== Adenylyl cyclase-associated protein (CAP1) in Macaca mulatta ==

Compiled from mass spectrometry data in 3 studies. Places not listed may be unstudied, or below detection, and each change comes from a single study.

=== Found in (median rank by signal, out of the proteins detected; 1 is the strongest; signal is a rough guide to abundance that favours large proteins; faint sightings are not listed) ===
skin of back; rank 260 of 5300 (1 study)
dorsolateral prefrontal cortex; rank 230 of 1100 (1 study)
entorhinal cortex; rank 280 of 1300 (1 study)
primary visual cortex; rank 320 of 1200 (1 study)
seminal plasma; rank 390 of 1600 (1 study)